**Nrip3 (Nuclear receptor-interacting protein 3), Mus musculus [Q9JJR9]**

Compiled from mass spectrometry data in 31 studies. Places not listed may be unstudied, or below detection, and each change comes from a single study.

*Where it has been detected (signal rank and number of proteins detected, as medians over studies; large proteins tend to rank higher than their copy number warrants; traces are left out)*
  olfactory bulb [no. 1700 of 5200 (2 studies, 1200 to 2200)]
  γδT17 cells [no. 2000 of 6100 (1 study)]
  hippocampus [no. 3300 of 6600 (10 studies, middle half 3000 to 4300)]
  striatum [no. 3600 of 6500 (3 studies, 3500 to 5700)]
  cortex [no. 3600 of 6700 (1 study)]
  midbrain [no. 3300 of 5100 (1 study)]
  thalamus [no. 4400 of 8800 (1 study)]
  cortical neurons [no. 4600 of 8600 (1 study)]
  hippocampal neurons [no. 4700 of 8000 (1 study)]
  brain [no. 4400 of 6700 (8 studies, middle half 3900 to 4600)]
  cerebral cortex [no. 5900 of 8600 (1 study)]
  primary neurons [no. 6100 of 9200 (1 study)]
  liver [no. 7300 of 11000 (1 study)]

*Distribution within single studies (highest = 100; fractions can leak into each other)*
  olfactory bulb 100, hippocampus 43, tectum 34, striatum 31, down to cerebellum 20

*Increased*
  brain of C57BL/6J mice; 4 weeks vs 1 week of age: 2-fold (n=9)

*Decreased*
  primary cortical neurons cultured from E16.5 C57BL/6 mouse embryos; NMDA-induced chemical LTD vs untreated: 1.5-fold (n=4)

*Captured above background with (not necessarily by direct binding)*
  immunoprecipitates from mouse hippocampus extract; anti-α1 IP vs anti-Gria2/3 control IP: 6.6-fold (n=4)
  immunoprecipitates from mouse olfactory bulb extract; anti-α1 IP vs anti-Gria2/3 control IP: 7.7-fold (n=4)
  streptavidin pull-downs from somatosensory cortex of Sim1-Cre mice (layer 5 PT neurons); PSD-targeted TurboID vs no TurboID: quantified only in Sim1 PSD (n=2)
  streptavidin pull-downs from somatosensory cortex of Sim1-Cre mice (layer 5 PT neurons); PSD-targeted TurboID vs cytoplasmic TurboID: 3.4-fold (n=3)

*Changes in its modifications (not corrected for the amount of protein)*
  S156 phosphorylation (Q9JJR9): quiescent primary lung fibroblasts from mice, grown to confluence in culture; 32 °C vs 37 °C, both in 350 mOsm/l medium: 1.6-fold higher (n=2)